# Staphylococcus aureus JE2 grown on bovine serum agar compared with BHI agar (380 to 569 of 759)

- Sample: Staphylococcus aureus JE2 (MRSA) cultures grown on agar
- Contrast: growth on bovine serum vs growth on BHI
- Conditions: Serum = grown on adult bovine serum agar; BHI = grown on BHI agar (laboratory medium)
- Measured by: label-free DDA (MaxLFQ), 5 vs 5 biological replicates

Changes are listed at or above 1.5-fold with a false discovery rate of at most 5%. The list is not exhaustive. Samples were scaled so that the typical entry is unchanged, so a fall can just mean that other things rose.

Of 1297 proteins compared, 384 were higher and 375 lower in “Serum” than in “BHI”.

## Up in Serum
- Urea amidolyase-related protein (SAUSA300_0702) [A0A0H2XHY6]  2.6×, 5/5 agree
- 3'-5' exonuclease DinG (dinG) [Q2FGY5]  2.6×, 5/5 agree
- Uncharacterized protein (SAUSA300_0632) [A0A0H2XJK1]  2.6×, 5/5 agree
- Cytosol aminopeptidase (ampA) [A0A0H2XDZ4]  2.5×, 5/5 agree
- Segregation and condensation protein B (scpB) [Q2FGN8]  2.5×, 5/5 agree
- D-isomer specific 2-hydroxyacid dehydrogenase (SAUSA300_0834) [A0A0H2XIS1]  2.5×, 5/5 agree
- UPF0637 protein SAUSA300_1006 (SAUSA300_1006) [Q2FHX4]  2.5×, 5/5 agree
- Maltodextrin-binding protein (SAUSA300_0209) [A0A0H2XEQ7]  2.5×, 5/5 agree
- 3-hydroxyacyl-[acyl-carrier-protein] dehydratase FabZ (fabZ) [Q2FF28]  2.5×, 5/5 agree
- Epimerase family protein SAUSA300_0753 (SAUSA300_0753) [Q2FIM4]  2.5×, 5/5 agree
- Replicative DNA helicase (dnaB) [A0A0H2XFI1]  2.5×, 5/5 agree
- Uncharacterized protein (SAUSA300_1560) [A0A0H2XIM6]  2.5×, 5/5 agree
- Putative aldehyde dehydrogenase (SAUSA300_2076) [Q2FF06]  2.4×, 5/5 agree
- PhiSLT ORF204-like protein (SAUSA300_1437) [A0A0H2XFR5]  2.4×, 4/5 agree
- Ribulose-5-phosphate reductase (tarJ) [A0A0H2XJ21]  2.4×, 5/5 agree
- NAD kinase (nadK) [Q2FI70]  2.4×, 5/5 agree
- Large-conductance mechanosensitive channel (mscL) [Q2FH87]  2.4×, 5/5 agree
- Dynamin N-terminal domain-containing protein (SAUSA300_1333) [A0A0H2XKF4]  2.4×, 5/5 agree
- Putative hemolysin (SAUSA300_0687) [A0A0H2XI09]  2.4×, 5/5 agree
- Beta sliding clamp (dnaN) [A0A0H2XHU3]  2.4×, 5/5 agree
- Acyl-CoA dehydrogenase (SAUSA300_0177) [A0A0H2XHB0]  2.4×, 5/5 agree
- NmrA-like domain-containing protein (SAUSA300_2513) [A0A0H2XFM0]  2.4×, 5/5 agree
- Ribokinase (rbsK) [A0A0H2XI12]  2.4×, 5/5 agree
- Glycerate kinase (SAUSA300_2377) [A0A0H2XHY3]  2.4×, 5/5 agree
- Uncharacterized protein (SAUSA300_2269) [A0A0H2XF08]  2.4×, 5/5 agree
- Glycerol-3-phosphate dehydrogenase [NAD(P)+] (gpsA) [Q2FGW8]  2.4×, 5/5 agree
- D-alanine aminotransferase (dat) [A0A0H2XHU6]  2.4×, 5/5 agree
- Nitroreductase family protein (SAUSA300_1986) [A0A0H2XDT0]  2.3×, 5/5 agree
- Ribonuclease J 1 (rnj1) [Q2FHZ1]  2.3×, 5/5 agree
- Sensor protein kinase WalK (walK) [Q2FKN7]  2.3×, 5/5 agree
- UDP-N-acetylglucosamine--N-acetylmuramyl-(pentapeptide) pyrophosphoryl-undecaprenol N-acetylglucosamine transferase (murG) [Q2FH20]  2.3×, 5/5 agree
- Putative aldehyde dehydrogenase AldA (aldA) [Q2FK94]  2.3×, 5/5 agree
- Transaldolase (SAUSA300_1725) [A0A0H2XET4]  2.3×, 5/5 agree
- Iron-sulfur cluster carrier protein (SAUSA300_2125) [A0A0H2XGU4]  2.3×, 5/5 agree
- Ribulokinase (araB) [Q2FJ88]  2.3×, 5/5 agree
- Chaperone protein ClpB (clpB) [A0A0H2XFR7]  2.3×, 5/5 agree
- Glucosamine-6-phosphate deaminase (nagB) [Q2FJ71]  2.3×, 5/5 agree
- Uncharacterized protein (SAUSA300_2209) [A0A0H2XGP0]  2.2×, 5/5 agree
- Putative universal stress protein SAUSA300_1656 (SAUSA300_1656) [Q2FG28]  2.2×, 5/5 agree
- N-acetylglucosaminyldiphosphoundecaprenol N-acetyl-beta-D-mannosaminyltransferase (tagA) [A0A0H2XFK6]  2.2×, 5/5 agree
- Putative 2-hydroxyacid dehydrogenase SAUSA300_2254 (SAUSA300_2254) [Q2FEI9]  2.2×, 5/5 agree
- PhiPVL ORF39-like protein (SAUSA300_1962) [A0A0H2XGG0]  2.2×, 4/4 agree
- Transcription regulatory protein (SAUSA300_2326) [A0A0H2XGW2]  2.2×, 5/5 agree
- 3-dehydroquinate dehydratase (aroD) [Q2FIJ1]  2.2×, 5/5 agree
- Probable malate:quinone oxidoreductase (mqo) [A0A0H2XHG3]  2.2×, 5/5 agree
- FMN-dependent NADPH-azoreductase (SAUSA300_0340) [A0A0H2XJZ0]  2.2×, 5/5 agree
- lipoate--protein ligase (SAUSA300_0930) [A0A0H2XFJ1]  2.2×, 5/5 agree
- NAD(P)/FAD-dependent oxidoreductase (SAUSA300_1701) [A0A0H2XJ73]  2.2×, 5/5 agree
- Primosomal protein DnaI (dnaI) [A0A0H2XJA9]  2.2×, 5/5 agree
- UPF0297 protein SAUSA300_1574 (SAUSA300_1574) [Q2FGA9]  2.1×, 5/5 agree
- UPF0340 protein SAUSA300_2068 (SAUSA300_2068) [Q2FF14]  2.1×, 5/5 agree
- Transcriptional regulatory protein HptR (hptR) [Q2FK47]  2.1×, 5/5 agree
- Mechanosensitive ion channel family protein (SAUSA300_0362) [A0A0H2XJS2]  2.1×, 5/5 agree
- proline dehydrogenase (putA) [A0A0H2XHP8]  2.1×, 5/5 agree
- Ribonuclease R (rnr) [A0A0H2XHF1]  2.1×, 5/5 agree
- His repressor (SAUSA300_1888) [A0A0H2XJM3]  2.1×, 5/5 agree
- Glycine--tRNA ligase (glyQS) [Q2FGF8]  2.1×, 5/5 agree
- Acetolactate synthase (ilvB) [A0A0H2XFL1]  2.1×, 5/5 agree
- Glyoxalase family protein (SAUSA300_1088) [A0A0H2XEH6]  2.1×, 5/5 agree
- Monooxygenase family protein (SAUSA300_2255) [A0A0H2XIU2]  2.1×, 5/5 agree
- Putative competence-damage inducible protein (cinA) [A0A0H2XEJ4]  2.1×, 5/5 agree
- 3-dehydroquinate synthase (aroB) [Q2FGX5]  2.1×, 5/5 agree
- Nuclease SbcCD subunit C (sbcC) [Q2FH88]  2.1×, 5/5 agree
- Bifunctional protein PyrR (pyrR) [Q2FHP0]  2.1×, 5/5 agree
- Transcriptional regulator TcaR (tcaR) [A0A0H2XDW4]  2.1×, 5/5 agree
- Serine acetyltransferase (cysE) [A0A0H2XK24]  2.1×, 5/5 agree
- Ascorbate-specific PTS system EIIC component (SAUSA300_0330) [A0A0H2XGD3]  2×, 5/5 agree
- Zn-binding lipoprotein adcA-like protein (SAUSA300_2351) [A0A0H2XDI1]  2×, 5/5 agree
- Alkyl hydroperoxide reductase subunit F (ahpF) [A0A0H2XHQ4]  2×, 5/5 agree
- tRNA modification GTPase MnmE (mnmE) [Q2FDE8]  2×, 5/5 agree
- Response regulator protein GraR (graR) [Q2FIY0]  2×, 5/5 agree
- DUF1027 domain-containing protein (SAUSA300_0830) [A0A0H2XGQ7]  2×, 5/5 agree
- Cell division protein FtsA (ftsA) [A0A0H2XHQ1]  2×, 5/5 agree
- Redox-sensing transcriptional repressor Rex (rex) [Q2FF78]  2×, 5/5 agree
- D-ribose pyranase (rbsD) [Q2FK01]  2×, 5/5 agree
- Ribose-phosphate pyrophosphokinase (prs) [A0A0H2XHB4]  2×, 5/5 agree
- D-isomer specific 2-hydroxyacid dehydrogenase family protein (SAUSA300_1843) [A0A0H2XG78]  2×, 5/5 agree
- Aminopeptidase PepS (pepS) [A0A0H2XI24]  2×, 5/5 agree
- Extracellular matrix protein-binding protein emp (emp) [Q2FIK4]  2×, 5/5 agree
- Probable GTP-binding protein EngB (engB) [Q2FG63]  2×, 5/5 agree
- bis(5-nucleosyl)-tetraphosphatase (symmetrical) (SAUSA300_1552) [A0A0H2XE54]  2×, 5/5 agree
- Putative oxidoreductase (SAUSA300_0329) [A0A0H2XG46]  2×, 5/5 agree
- CDP-glycerol glycerophosphotransferase family protein (SAUSA300_2314) [A0A0H2XGI7]  2×, 5/5 agree
- Putative NAD(P)H nitroreductase SAUSA300_2462 (SAUSA300_2462) [Q2FDY2]  2×, 5/5 agree
- Glycerate kinase family protein (SAUSA300_0726) [A0A0H2XG63]  2×, 5/5 agree
- Bifunctional protein FolD (folD) [Q2FI15]  2×, 5/5 agree
- Coproheme decarboxylase (chdC) [Q2FJ56]  2×, 5/5 agree
- Phosphoglucomutase (pgcA) [Q2FE11]  2×, 5/5 agree
- Amidohydrolase family protein (SAUSA300_2517) [A0A0H2XGH4]  1.9×, 5/5 agree
- protein-serine/threonine phosphatase (SAUSA300_1112) [A0A0H2XF73]  1.9×, 5/5 agree
- 5-nucleotidase family protein (SAUSA300_0828) [A0A0H2XKC2]  1.9×, 5/5 agree
- Pseudouridine synthase (SAUSA300_1090) [A0A0H2XIW5]  1.9×, 5/5 agree
- Glycerol kinase (glpK) [Q2FHD9]  1.9×, 5/5 agree
- YhaN AAA domain-containing protein (SAUSA300_1792) [A0A0H2XGS8]  1.9×, 5/5 agree
- ATP-dependent helicase/nuclease subunit A (addA) [Q2FIA8]  1.9×, 5/5 agree

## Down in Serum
- Aspartyl/glutamyl-tRNA(Asn/Gln) amidotransferase subunit C (gatC) [Q2FFJ4]  3.1×, 5/5 agree
- Cell division protein ZapA (SAUSA300_1040) [A0A0H2XHV3]  3×, 5/5 agree
- Small ribosomal subunit protein uS8 (rpsH) [Q2FEQ3]  3×, 5/5 agree
- Large ribosomal subunit protein uL18 (rplR) [Q2FEQ5]  3×, 5/5 agree
- Large ribosomal subunit protein bL27 (rpmA) [Q2FG82]  3×, 5/5 agree
- Ribonuclease HIII (rnhC) [Q2FHU1]  3×, 3/3 agree
- Putative glycerophosphoryl diester phosphodiesterase (SAUSA300_1667) [A0A0H2XGM8]  3×, 5/5 agree
- Large ribosomal subunit protein uL29 (rpmC) [A8Z349]  2.9×, 5/5 agree
- Small ribosomal subunit biogenesis GTPase RsgA (rsgA) [A0A0H2XJQ2]  2.9×, 5/5 agree
- Ribosome maturation factor RimM (rimM) [Q2FHJ9]  2.9×, 5/5 agree
- Mannose-6-phosphate isomerase (manA) [A0A0H2XE87]  2.9×, 5/5 agree
- Putative peptidyl-prolyl cis-trans isomerase (SAUSA300_0857) [Q2FIC1]  2.9×, 5/5 agree
- Thioesterase domain-containing protein (SAUSA300_1247) [A0A0H2XFE3]  2.9×, 5/5 agree
- DNA-3-methyladenine glycosidase (tag) [A0A0H2XEA5]  2.9×, 5/5 agree
- Glutamine--fructose-6-phosphate aminotransferase [isomerizing] (glmS) [A0A0H2XFA9]  2.9×, 5/5 agree
- Uncharacterized protein (SAUSA300_0049) [A0A0H2XG32]  2.8×, 4/4 agree
- tRNA-2-methylthio-N(6)-dimethylallyladenosine synthase (miaB) [Q2FHE6]  2.8×, 5/5 agree
- UPF0473 protein SAUSA300_1572 (SAUSA300_1572) [Q2FGB1]  2.8×, 5/5 agree
- Phage protein (SAUSA300_1904) [A0A0H2XG38]  2.8×, 5/5 agree
- Acyltransferase (SAUSA300_2504) [A0A0H2XFE4]  2.8×, 5/5 agree
- Alpha-acetolactate decarboxylase (budA) [A0A0H2XGE8]  2.8×, 5/5 agree
- Putative phage infection protein (SAUSA300_2578) [A0A0H2XF74]  2.8×, 5/5 agree
- Phage protein (SAUSA300_1215) [A0A0H2XIX9]  2.7×, 5/5 agree
- Endoribonuclease MazF (SAUSA300_1971) [A0A0H2XJC8]  2.7×, 5/5 agree
- Isochorismatase-like domain-containing protein (SAUSA300_1899) [A0A0H2XK13]  2.7×, 5/5 agree
- Imidazolonepropionase (hutI) [Q2FEG6]  2.7×, 5/5 agree
- Serine--tRNA ligase (serS) [Q2FKP7]  2.7×, 5/5 agree
- Small ribosomal subunit protein uS13 (rpsM) [Q2FER3]  2.7×, 5/5 agree
- Cytosolic protein (SAUSA300_0593) [A0A0H2XIK9]  2.7×, 5/5 agree
- Tautomerase (SAUSA300_1258) [A0A0H2XGH6]  2.7×, 5/5 agree
- Small ribosomal subunit protein uS19 (rpsS) [Q2FEP3]  2.7×, 5/5 agree
- S-adenosylmethionine:tRNA ribosyltransferase-isomerase (queA) [Q2FG87]  2.6×, 5/5 agree
- Transcriptional regulatory protein SrrA (srrA) [A0A0H2XI68]  2.6×, 5/5 agree
- Small ribosomal subunit protein uS10 (rpsJ) [Q2FEN8]  2.6×, 5/5 agree
- ATP-dependent DNA helicase (pcrA) [A0A0H2XF75]  2.6×, 5/5 agree
- DinB-like domain-containing protein (SAUSA300_2626) [A0A0H2XDW9]  2.6×, 5/5 agree
- Thioredoxin (trxA) [Q2FHT6]  2.6×, 5/5 agree
- Alpha-acetolactate synthase (alsS) [A0A0H2XHS9]  2.6×, 5/5 agree
- Recombination protein RecR (recR) [Q2FJG2]  2.6×, 3/3 agree
- Orotidine 5'-phosphate decarboxylase (pyrF) [Q2FHN4]  2.6×, 5/5 agree
- S1 RNA binding domain protein (SAUSA300_2021) [A0A0H2XFU0]  2.6×, 5/5 agree
- Fructose specific permease (fruA) [A0A0H2XDY2]  2.5×, 5/5 agree
- Foldase protein PrsA (prsA) [Q2FFQ5]  2.5×, 5/5 agree
- DUF1806 family protein (SAUSA300_0553) [A0A0H2XJ34]  2.5×, 5/5 agree
- Large ribosomal subunit protein bL12 (rplL) [Q2FJA0]  2.5×, 5/5 agree
- RpiR family transcriptional regulator (SAUSA300_0195) [A0A0H2XFS2]  2.5×, 4/4 agree
- YokE-like PH domain-containing protein (SAUSA300_2246) [A0A0H2XKI4]  2.5×, 5/5 agree
- Uncharacterized protein SAUSA300_1248 (SAUSA300_1248) [Q2FH83]  2.5×, 5/5 agree
- tRNA (guanine-N(7)-)-methyltransferase (trmB) [Q2FFZ0]  2.5×, 2/2 agree
- Small ribosomal subunit protein uS17 (rpsQ) [Q2FEP8]  2.5×, 5/5 agree
- Ribonuclease 3 (rnc) [Q2FHK5]  2.5×, 4/4 agree
- Peptide deformylase (def) [A0A0H2XIK0]  2.5×, 5/5 agree
- Serine protease HtrA-like (SAUSA300_0923) [Q2FI55]  2.5×, 5/5 agree
- Fe-S protein maturation auxiliary factor SufT (sufT) [A0A0H2XI17]  2.4×, 5/5 agree
- Triosephosphate isomerase (tpiA) [Q2FIL9]  2.4×, 5/5 agree
- Bacilliredoxin SAUSA300_1463 (SAUSA300_1463) [Q2FGL9]  2.4×, 5/5 agree
- Uncharacterized protein (SAUSA300_1495) [A0A0H2XGB2]  2.4×, 5/5 agree
- Large ribosomal subunit protein uL6 (rplF) [Q2FEQ4]  2.4×, 5/5 agree
- DUF2750 domain-containing protein (SAUSA300_2085) [A0A0H2XH96]  2.4×, 4/4 agree
- ADP-dependent (S)-NAD(P)H-hydrate dehydratase (nnrD) [A0A0H2XDS1]  2.4×, 5/5 agree
- Uncharacterized lipoprotein SAUSA300_0415 (lpl3) [Q2FJK0]  2.4×, 5/5 agree
- Large ribosomal subunit protein bL21 (rplU) [Q2FG80]  2.4×, 5/5 agree
- Probable nitronate monooxygenase (SAUSA300_0825) [Q2FIF3]  2.4×, 4/4 agree
- Protein from nitrogen regulatory protein P-II (GLNB) family (SAUSA300_0460) [A0A0H2XH20]  2.4×, 5/5 agree
- LexA repressor (lexA) [Q2FH94]  2.4×, 2/2 agree
- Transcription elongation factor GreA (greA) [Q2FGB6]  2.4×, 5/5 agree
- Small ribosomal subunit protein bS6 (rpsF) [Q2FJP8]  2.4×, 5/5 agree
- ribonucleoside-diphosphate reductase (SAUSA300_0717) [A0A0H2XI26]  2.3×, 5/5 agree
- Large ribosomal subunit protein bL25 (rplY) [Q2FJE0]  2.3×, 5/5 agree
- Large ribosomal subunit protein uL15 (rplO) [Q2FEQ8]  2.3×, 5/5 agree
- Elongation factor Ts (tsf) [Q2FHI1]  2.3×, 5/5 agree
- ComE operon protein 2 (SAUSA300_1548) [A0A0H2XFG3]  2.3×, 5/5 agree
- Putative deoxyribodipyrimidine photolyase (SAUSA300_0677) [A0A0H2XJF9]  2.3×, 5/5 agree
- PTS system mannitol-specific EIICB component (mtlF) [A0A0H2XK28]  2.3×, 5/5 agree
- Pyridine nucleotide-disulfide oxidoreductase (SAUSA300_1369) [A0A0H2XJR2]  2.3×, 5/5 agree
- Probable DNA-directed RNA polymerase subunit delta (rpoE) [Q2FF00]  2.3×, 5/5 agree
- DUF4930 family protein (SAUSA300_1606) [A0A0H2XGA4]  2.3×, 5/5 agree
- S-ribosylhomocysteine lyase (luxS) [Q2FEZ4]  2.2×, 5/5 agree
- Biofilm operon icaADBC HTH-type negative transcriptional regulator IcaR (tetR) [A0A0H2XEA4]  2.2×, 5/5 agree
- Excalibur calcium-binding domain-containing protein (SAUSA300_1739) [A0A0H2XGM5]  2.2×, 5/5 agree
- Endoribonuclease MazF (mazF) [Q2FF56]  2.2×, 5/5 agree
- Protein GrpE (grpE) [Q2FGE2]  2.2×, 5/5 agree
- UPF0122 protein SAUSA300_1129 (SAUSA300_1129) [Q2FHK2]  2.2×, 4/4 agree
- DNA polymerase beta (SAUSA300_1042) [A0A0H2XK06]  2.2×, 5/5 agree
- Cell division protein DivIB (divIB) [A0A0H2XHZ8]  2.2×, 5/5 agree
- Putative septation protein SpoVG (spoVG) [Q2FJE4]  2.2×, 5/5 agree
- Putative membrane protein (SAUSA300_1135) [A0A0H2XHP3]  2.1×, 2/2 agree
- Large ribosomal subunit protein uL1 (rplA) [Q2FJA2]  2.1×, 5/5 agree
- NAD dependent epimerase/dehydratase family protein (SAUSA300_2387) [A0A0H2XGM0]  2.1×, 5/5 agree
- Putative lipoprotein (SAUSA300_1492) [A0A0H2XGW7]  2.1×, 5/5 agree
- Endoribonuclease YbeY (ybeY) [Q2FGF3]  2.1×, 5/5 agree
- Large ribosomal subunit protein uL22 (rplV) [Q2FEP4]  2.1×, 5/5 agree
- Excinuclease ABC subunit B (SAUSA300_0508) [A0A0H2XEU5]  2.1×, 5/5 agree
- Putative cysteine ligase BshC (bshC) [Q2FHR0]  2.1×, 5/5 agree
- Large ribosomal subunit protein uL5 (rplE) [Q2FEQ1]  2.1×, 5/5 agree